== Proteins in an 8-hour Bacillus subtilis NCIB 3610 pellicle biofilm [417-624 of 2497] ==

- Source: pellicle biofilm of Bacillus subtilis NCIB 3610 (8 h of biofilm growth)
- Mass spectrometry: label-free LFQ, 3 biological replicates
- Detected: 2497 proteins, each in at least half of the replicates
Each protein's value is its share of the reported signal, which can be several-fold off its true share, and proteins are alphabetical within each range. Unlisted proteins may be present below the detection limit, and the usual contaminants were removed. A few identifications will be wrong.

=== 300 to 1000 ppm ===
gene,protein_id,protein
accA,O34847,Acetyl-coenzyme A carboxylase carboxyl transferase subunit alpha
accD,C0SP93,Acetyl-coenzyme A carboxylase carboxyl transferase subunit beta
acsA,P39062,Acetyl-coenzyme A synthetase
adeC,P39761,Adenine deaminase
albA,P71011,Antilisterial bacteriocin subtilosin biosynthesis protein AlbA
ampS,P39762,Aminopeptidase AmpS
apt,O34443,Adenine phosphoribosyltransferase
argB,P68728,Acetylglutamate kinase
artM,P54537,Arginine transport ATP-binding protein ArtM
atpC,P37812,ATP synthase epsilon chain
bacD,P39641,Alanine--anticapsin ligase
bdbD,O32218,Disulfide bond formation protein D
bioD,P53558,ATP-dependent dethiobiotin synthetase BioD
bioI,P53554,Biotin biosynthesis cytochrome P450
bioW,P53559,6-carboxyhexanoate--CoA ligase
brxA,P54170,Bacilliredoxin BrxA
brxC,P39914,Monothiol bacilliredoxin BrxC
carA,P36838,Carbamoyl phosphate synthase arginine-specific small chain
cheY,P24072,Chemotaxis protein CheY
cinA,P46323,Putative competence-damage inducible protein
cmk,P38493,Cytidylate kinase
cshB,P54475,DEAD-box ATP-dependent RNA helicase CshB
dapB,P42976,4-hydroxy-tetrahydrodipicolinate reductase
deoC,P39121,Deoxyribose-phosphate aldolase
der,P50743,GTPase Der
dltA,P39581,D-alanine--D-alanyl carrier protein ligase
dnaA,P05648,Chromosomal replication initiator protein DnaA
dnaJ,P17631,Chaperone protein DnaJ
drm,P46353,Phosphopentomutase
dynA,P54159,Dynamin-like protein A
efp,P49778,Elongation factor P
engB,P38424,Probable GTP-binding protein EngB
ezrA,O34894,Septation ring formation regulator EzrA
fabD,P71019,Malonyl CoA-acyl carrier protein transacylase
fabHA,O34746,Beta-ketoacyl-[acyl-carrier-protein] synthase III 1
fer,P50727,Ferredoxin
fhuD,P37580,Iron(3+)-hydroxamate-binding protein FhuD
fliY,P24073,Flagellar motor switch phosphatase FliY
fmt,P94463,Methionyl-tRNA formyltransferase
folE,P19465,GTP cyclohydrolase 1
gabD,P94428,Succinate-semialdehyde dehydrogenase [NADP(+)]
gcvPA,P54376,Probable glycine dehydrogenase (decarboxylating) subunit 1
glmU,P14192,Bifunctional protein GlmU
glpQ,P37965,Glycerophosphodiester phosphodiesterase
glyQ,P54380,Glycine--tRNA ligase alpha subunit
gmk,O34328,Guanylate kinase
gpsB,P0CI74,Cell cycle protein GpsB
grpE,P15874,Protein GrpE
gsaB,P71084,"Glutamate-1-semialdehyde 2,1-aminomutase 2"
guaC,O05269,GMP reductase
gyrB,P05652,DNA gyrase subunit B
hemB,P30950,Delta-aminolevulinic acid dehydratase
hisA,O35006,1-(5-phosphoribosyl)-5-[(5-phosphoribosylamino)methylideneamino] imidazole-4-carboxamide isomerase
hisB,O34683,Imidazoleglycerol-phosphate dehydratase
hisD,O34651,Histidinol dehydrogenase
hisG,O34520,ATP phosphoribosyltransferase
hisI,O34912,Histidine biosynthesis bifunctional protein HisIE
hisZ,O34459,ATP phosphoribosyltransferase regulatory subunit
hit,O07513,Protein hit
hprT,P37472,Hypoxanthine-guanine phosphoribosyltransferase
infA,A7Z0R1,Translation initiation factor IF-1
katE,P42234,Catalase-2
lepA,P37949,Elongation factor 4
lipA,O32129,Lipoyl synthase
lplJ,O07608,Lipoate-protein ligase LplJ
mcpA,P39214,Methyl-accepting chemotaxis protein McpA
mfd,P37474,Transcription-repair-coupling factor
minD,Q01464,Septum site-determining protein MinD
mnmG,P25812,tRNA uridine 5-carboxymethylaminomethyl modification enzyme MnmG
mtnB,O31668,Methylthioribulose-1-phosphate dehydratase
murF,P96613,UDP-N-acetylmuramoyl-tripeptide--D-alanyl-D-alanine ligase
namA,P54550,NADPH dehydrogenase
narG,P42175,Nitrate reductase alpha chain
nrdF,P50621,Ribonucleoside-diphosphate reductase subunit beta
nrnA,O34600,Bifunctional oligoribonuclease and PAP phosphatase NrnA
ohrB,P80242,Organic hydroperoxide resistance protein OhrB
pbpC,P42971,Penicillin-binding protein 3
pcrA,O34580,ATP-dependent DNA helicase PcrA
pdp,P39142,Pyrimidine-nucleoside phosphorylase
pepA,O32106,Probable cytosol aminopeptidase
phoE,O07617,Uncharacterized phosphatase PhoE
phoH,P46343,PhoH-like protein
pksL,Q05470,Polyketide synthase PksL
pksM,P40872,Polyketide synthase PksM
polA,O34996,DNA polymerase I
ponA,P39793,Penicillin-binding protein 1A/1B
prfA,P45872,Peptide chain release factor 1
prmC,P45873,Release factor glutamine methyltransferase
punA,P46354,Purine nucleoside phosphorylase 1
purE,P12044,N5-carboxyaminoimidazole ribonucleotide mutase
purK,P12045,N5-carboxyaminoimidazole ribonucleotide synthase
pxpA,P42963,5-oxoprolinase subunit A
pyrF,P25971,Orotidine 5'-phosphate decarboxylase
pyrH,O31749,Uridylate kinase
pyrR,P39765,Bifunctional protein PyrR
relA,O54408,GTP pyrophosphokinase
resD,P35163,Transcriptional regulatory protein ResD
rho,Q03222,Transcription termination factor Rho
rnr,O32231,Ribonuclease R
rocF,P39138,Arginase
rpmD,A7Z0Q6,Large ribosomal subunit protein uL30
rpmG3,Q65HC5,Large ribosomal subunit protein bL33C
rpmJ,Q65P82,Large ribosomal subunit protein bL36
rpsU,A7Z6V5,Small ribosomal subunit protein bS21
rsbV,P17903,Anti-sigma-B factor antagonist
secDF,O32047,Protein translocase subunit SecDF
sirB,O34632,Sirohydrochlorin ferrochelatase
sndA,O34980,N-acetyl-L-cysteine deacetylase
speB,P70999,Agmatinase
spo0A,P06534,Stage 0 sporulation protein A
spo0F,P06628,Sporulation initiation phosphotransferase F
spo0M,P71088,Sporulation-control protein spo0M
ssbA,P37455,Single-stranded DNA-binding protein A
tagD,P27623,Glycerol-3-phosphate cytidylyltransferase
tagF,P13485,Teichoic acid poly(glycerol phosphate) polymerase
topA,P39814,DNA topoisomerase 1
topB,P96583,DNA topoisomerase 3
trpS,P21656,Tryptophan--tRNA ligase
trxB,P80880,Thioredoxin reductase
tyrA,P20692,Prephenate dehydrogenase
walR,P37478,Transcriptional regulatory protein WalR
yciC,P94400,Zinc chaperone YciC
yclM,P94417,Aspartokinase 3
ydbM,P96608,Putative acyl-CoA dehydrogenase YdbM
ydgI,P96707,Putative NAD(P)H nitroreductase YdgI
yeeI,O31509,Probable transcriptional regulatory protein YeeI
yfhB,O31570,Uncharacterized isomerase YfhB
yfkM,P80876,General stress protein 18
yfmC,O34348,Fe(3+)-citrate-binding protein YfmC
ygaF,Q796Y8,Peroxiredoxin Bcp
ygxA,Q04385,Uncharacterized protein YgxA
yhfK,O07609,Uncharacterized sugar epimerase YhfK
yhxA,P33189,Uncharacterized aminotransferase YhxA
yitK,O06746,Nucleotide-binding protein BSU11020
yjcH,O31630,Uncharacterized protein YjcH
yjhA,O34725,Uncharacterized lipoprotein YjhA
ykvY,O31689,Putative dipeptidase YkvY
yloV,O34751,Protein YloV
ypgR,P54169,Uncharacterized protein YpgR
yqeY,P54464,Uncharacterized protein YqeY
yqfL,P54470,"Putative pyruvate, phosphate dikinase regulatory protein"
yqhT,P54518,Uncharacterized peptidase YqhT
yqiG,P54524,Probable NADH-dependent flavin oxidoreductase YqiG
yqiT,P54531,Leucine dehydrogenase
yraA,O06006,Putative cysteine protease YraA
ysdC,P94521,Putative aminopeptidase YsdC
ysnF,P94560,Stress response protein YsnF
ytcI,C0SPB0,Uncharacterized acyl--CoA ligase YtcI
ytjP,O34944,Putative dipeptidase YtjP
ytpR,O34943,Putative tRNA-binding protein YtpR
ytsP,O34553,Protein YtsP
ytxG,P40779,UPF0478 protein YtxG
yuaE,O32078,Uncharacterized protein YuaE
yugG,O05236,Uncharacterized HTH-type transcriptional regulator YugG
yutJ,O32117,NADH dehydrogenase-like protein YutJ
yvbJ,O32247,Uncharacterized membrane protein YvbJ
yvlB,O34628,Uncharacterized protein YvlB
ywlF,P39156,Putative sugar phosphate isomerase YwlF
yxeH,P54947,Putative phosphatase YxeH
yxeO,P54954,Probable amino-acid import ATP-binding protein YxeO
yxeQ,P54956,Uncharacterized protein YxeQ
yxiE,P42297,Universal stress protein YxiE
yybJ,P37494,Uncharacterized ABC transporter ATP-binding protein YybJ
yydB,Q45600,Uncharacterized metallophosphoesterase-like protein YydB
yydD,Q45598,Uncharacterized protein YydD

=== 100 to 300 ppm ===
gene,accession,protein
brxB,P54534,Bacilliredoxin BrxB
cheW,P39802,Chemotaxis protein CheW
copZ,O32221,Copper chaperone CopZ
dhbA,P39071,"2,3-dihydro-2,3-dihydroxybenzoate dehydrogenase"
dxr,O31753,1-deoxy-D-xylulose 5-phosphate reductoisomerase
est,O32232,Carboxylesterase
fliF,P23447,Flagellar M-ring protein
gltA,P39812,Glutamate synthase [NADPH] large chain
gspA,P25148,General stress protein A
hemE,P32395,Uroporphyrinogen decarboxylase
hmoB,P38049,Heme-degrading monooxygenase HmoB
ilvE,O31461,Branched-chain-amino-acid transaminase 1
ldh,P13714,L-lactate dehydrogenase
mapB,O34484,Methionine aminopeptidase 2
mtnU,O31664,2-oxoglutaramate amidase
murB,P18579,UDP-N-acetylenolpyruvoylglucosamine reductase
nadK2,O34934,NAD kinase 2
pabA,P28819,Aminodeoxychorismate/anthranilate synthase component 2
parC,Q45066,DNA topoisomerase 4 subunit A
pksR,O31784,Polyketide synthase PksR
rok,O34857,Repressor Rok
rpmF,A7Z4D1,Large ribosomal subunit protein bL32
spo0J,P26497,Stage 0 sporulation protein J
suhB,Q45499,Inositol-1-monophosphatase
tagE,P13484,Poly(glycerol-phosphate) alpha-glucosyltransferase
tcyN,O34900,L-cystine import ATP-binding protein TcyN
ureC,P77837,Urease subunit alpha
yceE,O34384,Uncharacterized protein YceE
ycsE,P42962,5-amino-6-(5-phospho-D-ribitylamino)uracil phosphatase YcsE
ydaG,P80238,General stress protein 26
ydbD,P80878,Manganese catalase
ydbP,P96611,Thioredoxin-like protein YdbP
yfkN,O34313,Trifunctional nucleotide phosphoesterase protein YfkN
yisK,O06724,Oxaloacetate tautomerase YisK
ykuR,O34916,N-acetyldiaminopimelate deacetylase
ylmA,O31723,Uncharacterized ABC transporter ATP-binding protein YlmA
ymfH,O31766,Uncharacterized zinc protease YmfH
yoaE,C0SP82,Probable oxidoreductase YoaE
yqhL,P54510,Uncharacterized protein YqhL
yqkF,P54569,Uncharacterized oxidoreductase YqkF
ytiB,O34872,Putative carbonic anhydrase YtiB
ytpP,O34357,Thioredoxin-like protein YtpP
ywbC,P39586,Uncharacterized protein YwbC